**Oryza sativa HSP81-1 – Heat shock protein 81-1**

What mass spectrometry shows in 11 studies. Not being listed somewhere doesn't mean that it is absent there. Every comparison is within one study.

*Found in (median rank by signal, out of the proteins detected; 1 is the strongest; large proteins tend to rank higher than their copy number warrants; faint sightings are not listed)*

- anther	rank 21 of 1700 (1 study)
- seedling	rank 160 of 4200 (1 study)
- seed	rank 470 of 6000 (1 study)
- leaf	rank 610 of 6200 (7 studies, 52 to 3200)
- shoot (Oryza sativa with Rhizoctonia solani)	rank 630 of 4300 (1 study)
- shoot	rank 700 of 4300 (1 study)
- cultured cells	rank 800 of 1900 (1 study)
- leaf (Oryza sativa with Magnaporthe oryzae)	rank 880 of 2300 (1 study)